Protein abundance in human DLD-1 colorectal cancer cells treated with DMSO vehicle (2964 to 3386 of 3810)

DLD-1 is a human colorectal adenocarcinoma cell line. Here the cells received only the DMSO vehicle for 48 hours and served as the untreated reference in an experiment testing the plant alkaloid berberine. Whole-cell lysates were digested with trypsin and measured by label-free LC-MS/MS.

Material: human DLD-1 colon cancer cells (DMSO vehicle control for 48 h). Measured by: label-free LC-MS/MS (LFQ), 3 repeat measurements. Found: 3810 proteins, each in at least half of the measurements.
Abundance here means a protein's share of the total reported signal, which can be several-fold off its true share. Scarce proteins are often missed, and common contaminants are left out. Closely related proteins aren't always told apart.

gene	name	share (ppm)
NUB1	NEDD8 ultimate buster 1	13
RAB5B	Ras-related protein Rab-5B	13
XAB2	Pre-mRNA-splicing factor SYF1	13
RTF2	Replication termination factor 2	13
ORC3	Origin recognition complex subunit 3	13
TBC1D10B	TBC1 domain family member 10B	13
INTS3	Integrator complex subunit 3	13
WBP4	WW domain-binding protein 4	13
TSSC4	U5 small nuclear ribonucleoprotein TSSC4	13
PRKAG1	5'-AMP-activated protein kinase subunit gamma-1	12
TRIAP1	TP53-regulated inhibitor of apoptosis 1	12
RWDD1	RWD domain-containing protein 1	12
JAGN1	Protein jagunal homolog 1	12
FKBP11	Peptidyl-prolyl cis-trans isomerase FKBP11	12
HOOK3	Protein Hook homolog 3	12
RPRD2	Regulation of nuclear pre-mRNA domain-containing protein 2	12
MRPL48	Large ribosomal subunit protein mL48	12
TMED4	Transmembrane emp24 domain-containing protein 4	12
URI1	Unconventional prefoldin RPB5 interactor 1	12
RPS19BP1	Active regulator of SIRT1	12
MYO1E	Unconventional myosin-Ie	12
POLB	DNA polymerase beta	12
SPCS3	Signal peptidase complex subunit 3	12
IRF2BP1	Interferon regulatory factor 2-binding protein 1	12
MVK	Mevalonate kinase	12
ECI2	Enoyl-CoA delta isomerase 2	12
ANKRD28	Serine/threonine-protein phosphatase 6 regulatory ankyrin repeat subunit A	12
SNTB1	Beta-1-syntrophin	12
GNPDA2	Glucosamine-6-phosphate deaminase 2	12
MAN2B1	Lysosomal alpha-mannosidase	12
OVCA2	Esterase OVCA2	12
SHPK	Sedoheptulokinase	12
WAC	WW domain-containing adapter protein with coiled-coil	12
CISD1	CDGSH iron-sulfur domain-containing protein 1	12
ALG1	Chitobiosyldiphosphodolichol beta-mannosyltransferase	12
KIAA1143	Uncharacterized protein KIAA1143	12
RHPN2	Rhophilin-2	12
NDUFA11	NADH dehydrogenase [ubiquinone] 1 alpha subcomplex subunit 11	12
AAGAB	Alpha- and gamma-adaptin-binding protein p34	12
NUMB	Protein numb homolog	12
DOHH	Deoxyhypusine hydroxylase	12
GALNT2	Polypeptide N-acetylgalactosaminyltransferase 2	12
TMEM165	Putative divalent cation/proton antiporter TMEM165	12
TMEM263	Transmembrane protein 263	12
COQ9	Ubiquinone biosynthesis protein COQ9, mitochondrial	12
GGA1	ADP-ribosylation factor-binding protein GGA1	12
NRBP1	Nuclear receptor-binding protein	12
SUPV3L1	ATP-dependent RNA helicase SUPV3L1, mitochondrial	12
MORF4L1	Mortality factor 4-like protein 1	12
WIZ	Protein Wiz	12
CEP43	Centrosomal protein 43	12
SMYD5	Protein-lysine N-trimethyltransferase SMYD5	12
MGST3	Glutathione S-transferase 3, mitochondrial	12
GLMN	Glomulin	12
RPUSD2	Pseudouridylate synthase RPUSD2	12
TAP2	Antigen peptide transporter 2	12
ABCC4	ATP-binding cassette sub-family C member 4	12
ATP6V1F	V-type proton ATPase subunit F	12
UBE2R2	Ubiquitin-conjugating enzyme E2 R2	12
UBE2A	Ubiquitin-conjugating enzyme E2 A	12
LARS2	Leucine--tRNA ligase, mitochondrial	12
ANLN	Anillin	12
DCAF1	DDB1- and CUL4-associated factor 1	12
RBMS2	RNA-binding motif, single-stranded-interacting protein 2	12
WASH3P/WASH2P/WASHC1/…	Putative WAS protein family homolog 3	12
POMP	Proteasome maturation protein	12
NFATC2IP	NFATC2-interacting protein	12
CPSF4	Cleavage and polyadenylation specificity factor subunit 4	12
CYBA	Cytochrome b-245 light chain	12
ARL6IP1	ADP-ribosylation factor-like protein 6-interacting protein 1	12
DNAJB12	DnaJ homolog subfamily B member 12	12
SORBS3	Vinexin	12
SPC25	Kinetochore protein Spc25	12
MPDU1	Mannose-P-dolichol utilization defect 1 protein	12
UBFD1	Ubiquitin domain-containing protein UBFD1	12
BRCC3	Lys-63-specific deubiquitinase BRCC36	12
EXOSC5	Exosome complex component RRP46	12
MRPL55	Large ribosomal subunit protein mL55	12
RNMT	mRNA cap guanine-N(7) methyltransferase	12
TMEM167A	Protein kish-A	11
ZNF787	Zinc finger protein 787	11
DARS2	Aspartate--tRNA ligase, mitochondrial	11
STX12	Syntaxin-12	11
UBQLN4	Ubiquilin-4	11
OLR1	Oxidized low-density lipoprotein receptor 1	11
STK3	Serine/threonine-protein kinase 3	11
ESRP2	Epithelial splicing regulatory protein 2	11
RP2	Protein XRP2	11
MMAB	Corrinoid adenosyltransferase MMAB	11
STX3	Syntaxin-3	11
INTS13	Integrator complex subunit 13	11
POLR1B	DNA-directed RNA polymerase I subunit RPA2	11
HMGA2	High mobility group protein HMGI-C	11
MTPAP	Poly(A) RNA polymerase, mitochondrial	11
TBCC	Tubulin-specific chaperone C	11
ANKMY2	Ankyrin repeat and MYND domain-containing protein 2	11
GNA13	Guanine nucleotide-binding protein subunit alpha-13	11
SRBD1	S1 RNA-binding domain-containing protein 1	11
QSOX2	Sulfhydryl oxidase 2	11
RIPK1	Receptor-interacting serine/threonine-protein kinase 1	11
ZC3HAV1L	Zinc finger CCCH-type antiviral protein 1-like	11
BSDC1	BSD domain-containing protein 1	11
VSNL1	Visinin-like protein 1	11
SLAIN2	SLAIN motif-containing protein 2	11
PRIM2	DNA primase large subunit	11
CLDN7	Claudin-7	11
STBD1	Starch-binding domain-containing protein 1	11
SLC39A14	Metal cation symporter ZIP14	11
AGO2	Protein argonaute-2	11
XPC	DNA repair protein complementing XP-C cells	11
PPP2R5E	Serine/threonine-protein phosphatase 2A 56 kDa regulatory subunit epsilon isoform	11
BAG5	BAG family molecular chaperone regulator 5	11
ACTR1B	Beta-centractin	11
TELO2	Telomere length regulation protein TEL2 homolog	11
CDC27	Cell division cycle protein 27 homolog	11
PCF11	Pre-mRNA cleavage complex 2 protein Pcf11	11
MVD	Diphosphomevalonate decarboxylase	11
SLC35F6	Solute carrier family 35 member F6	11
COMMD6	COMM domain-containing protein 6	11
CMTR1	Cap-specific mRNA (nucleoside-2'-O-)-methyltransferase 1	11
NDUFAF7	Protein arginine methyltransferase NDUFAF7, mitochondrial	11
VWA8	von Willebrand factor A domain-containing protein 8	11
VAMP8	Vesicle-associated membrane protein 8	11
AACS	Acetoacetyl-CoA synthetase	11
UBE2S	Ubiquitin-conjugating enzyme E2 S	11
UPF3B	Regulator of nonsense transcripts 3B	11
MRPL20	Large ribosomal subunit protein bL20m	11
MTA3	Metastasis-associated protein MTA3	11
VPS36	Vacuolar protein-sorting-associated protein 36	11
VMP1	Vacuole membrane protein 1	11
WDR11	WD repeat-containing protein 11	11
PDPR	Pyruvate dehydrogenase phosphatase regulatory subunit, mitochondrial	11
PLBD2	Putative phospholipase B-like 2	11
RANBP9	Ran-binding protein 9	11
POLR2G	DNA-directed RNA polymerase II subunit RPB7	11
UCK2	Uridine-cytidine kinase 2	11
MRPL54	Large ribosomal subunit protein mL54	11
CD276	CD276 antigen	11
PRNP	Major prion protein	11
FAM91A1	Protein FAM91A1	11
TRIOBP	TRIO and F-actin-binding protein	11
SUGP1	SURP and G-patch domain-containing protein 1	11
AMACR	Alpha-methylacyl-CoA racemase	11
NFXL1	NF-X1-type zinc finger protein NFXL1	10
COMMD9	COMM domain-containing protein 9	10
WASL	Actin nucleation-promoting factor WASL	10
TIMELESS	Protein timeless homolog	10
VAMP7	Vesicle-associated membrane protein 7	10
Q6ZSR9	Uncharacterized protein FLJ45252	10
OSBPL9	Oxysterol-binding protein-related protein 9	10
MTIF2	Translation initiation factor IF-2, mitochondrial	10
SLC44A1	Choline transporter-like protein 1	10
EPDR1	Mammalian ependymin-related protein 1	10
FAIM	Fas apoptotic inhibitory molecule 1	10
CCDC51	Mitochondrial potassium channel	10
TRAFD1	TRAF-type zinc finger domain-containing protein 1	10
CPT1A	Carnitine O-palmitoyltransferase 1, liver isoform	10
SLC39A7	Zinc transporter SLC39A7	10
NUSAP1	Nucleolar and spindle-associated protein 1	10
ANKRD17	Ankyrin repeat domain-containing protein 17	10
TAF7	Transcription initiation factor TFIID subunit 7	10
PML	Protein PML	10
VPS35L	VPS35 endosomal protein-sorting factor-like	10
PTP4A2	Protein tyrosine phosphatase type IVA 2	10
DCTN6	Dynactin subunit 6	10
DHX38	Pre-mRNA-splicing factor ATP-dependent RNA helicase PRP16	10
CTDP1	RNA polymerase II subunit A C-terminal domain phosphatase	10
TNNC1	Troponin C, slow skeletal and cardiac muscles	10
PAXBP1	PAX3- and PAX7-binding protein 1	10
MRPS12	Small ribosomal subunit protein uS12m	10
BCL10	B-cell lymphoma/leukemia 10	10
GMIP	GEM-interacting protein	10
HEATR3	HEAT repeat-containing protein 3	10
PRIM1	DNA primase small subunit	10
ELF1	ETS-related transcription factor Elf-1	10
BCAM	Basal cell adhesion molecule	10
CCDC22	Coiled-coil domain-containing protein 22	10
ARMC6	Armadillo repeat-containing protein 6	10
UBR5	E3 ubiquitin-protein ligase UBR5	10
GPATCH8	G patch domain-containing protein 8	10
NCSTN	Nicastrin	10
SUZ12	Polycomb protein SUZ12	10
SNAPIN	SNARE-associated protein Snapin	9.9
STX5	Syntaxin-5	9.9
PISD	Phosphatidylserine decarboxylase proenzyme, mitochondrial	9.9
ABRAXAS2	BRISC complex subunit Abraxas 2	9.9
RPAP1	RNA polymerase II-associated protein 1	9.9
MAPRE2	Microtubule-associated protein RP/EB family member 2	9.9
VPS33A	Vacuolar protein sorting-associated protein 33A	9.9
PTRH1	Peptidyl-tRNA hydrolase	9.9
NAGLU	Alpha-N-acetylglucosaminidase	9.9
AK6	Adenylate kinase isoenzyme 6	9.8
SYPL1	Synaptophysin-like protein 1	9.8
TIMM23/TIMM23B	Mitochondrial import inner membrane translocase subunit Tim23	9.8
VTI1A	Vesicle transport through interaction with t-SNAREs homolog 1A	9.8
LRRC58	Leucine-rich repeat-containing protein 58	9.7
ATPAF2	ATP synthase mitochondrial F1 complex assembly factor 2	9.7
GCAT	2-amino-3-ketobutyrate coenzyme A ligase, mitochondrial	9.7
PPP1R11	E3 ubiquitin-protein ligase PPP1R11	9.7
CFAP298	Cilia- and flagella-associated protein 298	9.7
CSTF2T	Cleavage stimulation factor subunit 2 tau variant	9.7
GAN	Gigaxonin	9.7
TRMT5	tRNA (guanine(37)-N(1))-methyltransferase	9.7
DBT	Lipoamide acyltransferase component of branched-chain alpha-keto acid dehydrogenase complex, mitochondrial	9.6
TDP2	Tyrosyl-DNA phosphodiesterase 2	9.6
CCDC137	Coiled-coil domain-containing protein 137	9.6
JMJD6	Bifunctional arginine demethylase and lysyl-hydroxylase JMJD6	9.6
COMMD1	COMM domain-containing protein 1	9.6
EMC10	ER membrane protein complex subunit 10	9.6
MRTFB	Myocardin-related transcription factor B	9.5
NUDT19	Acyl-coenzyme A diphosphatase NUDT19	9.5
TGOLN2	Trans-Golgi network integral membrane protein 2	9.5
ALDH4A1	Delta-1-pyrroline-5-carboxylate dehydrogenase, mitochondrial	9.5
NAA20	N-alpha-acetyltransferase 20	9.5
RMDN3	Regulator of microtubule dynamics protein 3	9.5
MYO5C	Unconventional myosin-Vc	9.5
TBC1D9B	TBC1 domain family member 9B	9.5
PLSCR1	Phospholipid scramblase 1	9.5
ANAPC1	Anaphase-promoting complex subunit 1	9.4
CCDC134	Coiled-coil domain-containing protein 134	9.4
CNOT7	CCR4-NOT transcription complex subunit 7	9.4
GALNT3	Polypeptide N-acetylgalactosaminyltransferase 3	9.4
FOXA1	Hepatocyte nuclear factor 3-alpha	9.4
SCAF8	SR-related and CTD-associated factor 8	9.4
MTARC1	Mitochondrial amidoxime-reducing component 1	9.4
LPCAT2	Lysophosphatidylcholine acyltransferase 2	9.4
ZC3H13	Zinc finger CCCH domain-containing protein 13	9.4
TJP3	Tight junction protein ZO-3	9.3
TACC2	Transforming acidic coiled-coil-containing protein 2	9.3
NUDT16	U8 snoRNA-decapping enzyme	9.3
SAAL1	Protein SAAL1	9.3
SDE2	Splicing regulator SDE2	9.3
NCAPG2	Condensin-2 complex subunit G2	9.2
PHLDA2	Pleckstrin homology-like domain family A member 2	9.2
PCCA	Propionyl-CoA carboxylase alpha chain, mitochondrial	9.2
MMTAG2	Multiple myeloma tumor-associated protein 2	9.2
KDSR	3-ketodihydrosphingosine reductase	9.2
NEDD4	E3 ubiquitin-protein ligase NEDD4	9.2
FLYWCH2	FLYWCH family member 2	9.2
MSH3	DNA mismatch repair protein Msh3	9.1
RRAS	Ras-related protein R-Ras	9.1
CAMK2G	Calcium/calmodulin-dependent protein kinase type II subunit gamma	9.1
PREPL	Prolyl endopeptidase-like	9.1
CLPTM1L	Lipid scramblase CLPTM1L	9.1
TFB2M	Dimethyladenosine transferase 2, mitochondrial	9.1
SEPTIN8	Septin-8	9.1
ELOA	Elongin-A	9.1
DERA	Deoxyribose-phosphate aldolase	9.1
CDH3	Cadherin-3	9.1
POLR1E	DNA-directed RNA polymerase I subunit RPA49	9.1
CDC16	Cell division cycle protein 16 homolog	9
HIP1	Huntingtin-interacting protein 1	9
CCDC93	Coiled-coil domain-containing protein 93	9
NARS2	Asparaginyl-tRNA synthetase	9
CKS1B	Cyclin-dependent kinases regulatory subunit 1	8.9
SIL1	Nucleotide exchange factor SIL1	8.9
DHX57	Putative ATP-dependent RNA helicase DHX57	8.9
ABT1	Activator of basal transcription 1	8.9
RAPH1	Ras-associated and pleckstrin homology domains-containing protein 1	8.9
RRP36	Ribosomal RNA processing protein 36 homolog	8.9
HTT	Huntingtin	8.9
POLD3	DNA polymerase delta subunit 3	8.8
HSD17B8	(3R)-3-hydroxyacyl-CoA dehydrogenase	8.8
YIPF3	Protein YIPF3	8.8
AMPD2	AMP deaminase 2	8.8
CLASP2	CLIP-associating protein 2	8.8
ATG5	Autophagy protein 5	8.8
IVNS1ABP	Influenza virus NS1A-binding protein	8.8
TPBG	Trophoblast glycoprotein	8.8
CASP7	Caspase-7	8.8
SULT2B1	Sulfotransferase 2B1	8.8
SH3BGRL	Adapter SH3BGRL	8.8
MED15	Mediator of RNA polymerase II transcription subunit 15	8.7
EXOC5	Exocyst complex component 5	8.7
MARCHF5	E3 ubiquitin-protein ligase MARCHF5	8.6
CLN6	Ceroid-lipofuscinosis neuronal protein 6	8.6
CMC2	COX assembly mitochondrial protein 2 homolog	8.6
CEP131	Centrosomal protein of 131 kDa	8.6
DTX3L	E3 ubiquitin-protein ligase DTX3L	8.5
UTP23	rRNA-processing protein UTP23 homolog	8.5
MRPL2	Large ribosomal subunit protein uL2m	8.5
BCKDHA	2-oxoisovalerate dehydrogenase subunit alpha, mitochondrial	8.5
ERAL1	GTPase Era, mitochondrial	8.5
TBK1	Serine/threonine-protein kinase TBK1	8.5
VPS53	Vacuolar protein sorting-associated protein 53 homolog	8.5
PAM16	Mitochondrial import inner membrane translocase subunit TIM16	8.5
GOLGA5	Golgin subfamily A member 5	8.5
CHRAC1	Chromatin accessibility complex protein 1	8.5
OSBPL11	Oxysterol-binding protein-related protein 11	8.5
CXADR	Coxsackievirus and adenovirus receptor	8.5
TBC1D2	TBC1 domain family member 2A	8.5
HMG20A	High mobility group protein 20A	8.5
TOR1A	Torsin-1A	8.4
ECT2	Protein ECT2	8.4
NAB2	NGFI-A-binding protein 2	8.4
CFDP1	Craniofacial development protein 1	8.4
CCDC9	Coiled-coil domain-containing protein 9	8.4
NDUFB3	NADH dehydrogenase [ubiquinone] 1 beta subcomplex subunit 3	8.4
STX6	Syntaxin-6	8.4
PDRG1	p53 and DNA damage-regulated protein 1	8.4
CDC123	Translation initiation factor eIF2 assembly protein	8.3
EEFSEC	Selenocysteine-specific elongation factor	8.3
LRRFIP2	Leucine-rich repeat flightless-interacting protein 2	8.3
UGT8	2-hydroxyacylsphingosine 1-beta-galactosyltransferase	8.3
USP16	Ubiquitin carboxyl-terminal hydrolase 16	8.3
TRAPPC4	Trafficking protein particle complex subunit 4	8.3
PPP1R9B	Neurabin-2	8.3
YJU2	Splicing factor YJU2	8.3
TP53I3	Quinone oxidoreductase PIG3	8.2
GGT1/GGT3P/GGT2P	Glutathione hydrolase 1 proenzyme	8.2
DDX55	ATP-dependent RNA helicase DDX55	8.2
VKORC1L1	Vitamin K epoxide reductase complex subunit 1-like protein 1	8.2
ERI1	3'-5' exoribonuclease 1	8.2
WDR70	WD repeat-containing protein 70	8.2
HPCAL1	Hippocalcin-like protein 1	8.2
GABPA	GA-binding protein alpha chain	8.1
CENPH	Centromere protein H	8.1
CHAF1A	Chromatin assembly factor 1 subunit A	8.1
MPG	DNA-3-methyladenine glycosylase	8.1
DNAJC1	DnaJ homolog subfamily C member 1	8.1
KAT7	Histone acetyltransferase KAT7	8.1
CEP164	Centrosomal protein of 164 kDa	8
AUP1	Lipid droplet-regulating VLDL assembly factor AUP1	8
EMC3	ER membrane protein complex subunit 3	8
RNF214	RING finger protein 214	8
FBXO7	F-box only protein 7	8
COG7	Conserved oligomeric Golgi complex subunit 7	8
BABAM1	BRISC and BRCA1-A complex member 1	8
NDUFC2/NDUFC2-KCTD14	NADH dehydrogenase [ubiquinone] 1 subunit C2	8
STAT6	Signal transducer and activator of transcription 6	8
TOM1	Target of Myb1 membrane trafficking protein	8
TMT1B	Thiol S-methyltransferase TMT1B	8
CSRP2	Cysteine and glycine-rich protein 2	8
FOCAD	Focadhesin	8
STIM1	Stromal interaction molecule 1	8
LAMC1	Laminin subunit gamma-1	8
AVEN	Cell death regulator Aven	8
CMSS1	Protein CMSS1	8
MDN1	Midasin	7.9
URB1	Nucleolar pre-ribosomal-associated protein 1	7.9
APOO	MICOS complex subunit MIC26	7.9
TMED1	Transmembrane emp24 domain-containing protein 1	7.9
MED1	Mediator of RNA polymerase II transcription subunit 1	7.9
AGRN	Agrin	7.9
BCL7C	B-cell CLL/lymphoma 7 protein family member C	7.9
PHIP	PH-interacting protein	7.9
TGFBI	Transforming growth factor-beta-induced protein ig-h3	7.8
MYADM	Myeloid-associated differentiation marker	7.8
C11orf68	UPF0696 protein C11orf68	7.8
ACYP2	Acylphosphatase-2	7.8
MARK2	Serine/threonine-protein kinase MARK2	7.8
PIGS	GPI-anchor transamidase component PIGS	7.8
GSTZ1	Maleylacetoacetate isomerase	7.8
ORC5	Origin recognition complex subunit 5	7.8
QTRT2	Queuine tRNA-ribosyltransferase accessory subunit 2	7.8
ME3	NADP-dependent malic enzyme, mitochondrial	7.8
VPS45	Vacuolar protein sorting-associated protein 45	7.8
ARMCX3	Armadillo repeat-containing X-linked protein 3	7.7
DDX3Y	ATP-dependent RNA helicase DDX3Y	7.7
FCF1	rRNA-processing protein FCF1 homolog	7.7
MLF2	Myeloid leukemia factor 2	7.7
NDUFB8	NADH dehydrogenase [ubiquinone] 1 beta subcomplex subunit 8, mitochondrial	7.7
CCNT1	Cyclin-T1	7.7
TFB1M	Dimethyladenosine transferase 1, mitochondrial	7.6
FN3KRP	Ketosamine-3-kinase	7.6
UBE2G2	Ubiquitin-conjugating enzyme E2 G2	7.6
PLEK2	Pleckstrin-2	7.6
NHERF2	Na(+)/H(+) exchange regulatory cofactor NHE-RF2	7.6
CUL2	Cullin-2	7.6
ACSS2	Acetyl-coenzyme A synthetase, cytoplasmic	7.5
GDAP1	Ganglioside-induced differentiation-associated protein 1	7.5
MUC13	Mucin-13	7.5
EXOC1	Exocyst complex component 1	7.5
DIAPH2	Protein diaphanous homolog 2	7.5
C17orf75	Protein Njmu-R1	7.5
HAUS8	HAUS augmin-like complex subunit 8	7.5
TSEN34	tRNA-splicing endonuclease subunit Sen34	7.5
PDIA5	Protein disulfide-isomerase A5	7.5
RBM7	RNA-binding protein 7	7.5
NEDD1	Protein NEDD1	7.5
PDPK1/PDPK2P	3-phosphoinositide-dependent protein kinase 1	7.4
PALS2	Protein PALS2	7.4
NT5C3A	Cytosolic 5'-nucleotidase 3A	7.4
BTAF1	TATA-binding protein-associated factor 172	7.4
EIF1AD	Probable RNA-binding protein EIF1AD	7.4
PM20D2	Xaa-Arg dipeptidase	7.4
MECR	Enoyl-[acyl-carrier-protein] reductase, mitochondrial	7.4
CCNK	Cyclin-K	7.3
CTPS2	CTP synthase 2	7.3
CDKN2AIPNL	CDKN2AIP N-terminal-like protein	7.3
CLCC1	Chloride channel CLIC-like protein 1	7.3
GPALPP1	GPALPP motifs-containing protein 1	7.3
PRPF38B	Pre-mRNA-splicing factor 38B	7.3
ZMAT2	Zinc finger matrin-type protein 2	7.3
MTOR	Serine/threonine-protein kinase mTOR	7.3
NDC80	Kinetochore protein NDC80 homolog	7.2
PTPRK	Receptor-type tyrosine-protein phosphatase kappa	7.2
DPH5	Diphthine methyl ester synthase	7.2
GTPBP10	GTP-binding protein 10	7.2
MRPL52	Large ribosomal subunit protein mL52	7.2
IRF3	Interferon regulatory factor 3	7.2
NDRG1	Protein NDRG1	7.1
NOL8	Nucleolar protein 8	7.1
NEK7	Serine/threonine-protein kinase Nek7	7.1
TAF9/TAF9B	Transcription initiation factor TFIID subunit 9	7.1
CNOT2	CCR4-NOT transcription complex subunit 2	7.1
PHF3	PHD finger protein 3	7.1
LZTFL1	Leucine zipper transcription factor-like protein 1	7.1
SEL1L	Protein sel-1 homolog 1	7
WIPF2	WAS/WASL-interacting protein family member 2	7
PALS1	Protein PALS1	7
MRPS14	Small ribosomal subunit protein uS14m	7
CHURC1	Protein Churchill	7
GUSB	Beta-glucuronidase	7
COG3	Conserved oligomeric Golgi complex subunit 3	7
TRMT61A	tRNA (adenine(58)-N(1))-methyltransferase catalytic subunit TRMT61A	7
RNF7	RING-box protein 2	7
DPH2	2-(3-amino-3-carboxypropyl)histidine synthase subunit 2	7
RABEP2	Rab GTPase-binding effector protein 2	7
SMC6	Structural maintenance of chromosomes protein 6	7
NMRAL1	NmrA-like family domain-containing protein 1	7
MKRN2	E3 ubiquitin-protein ligase makorin-2	7
RUNX2	Runt-related transcription factor 2	7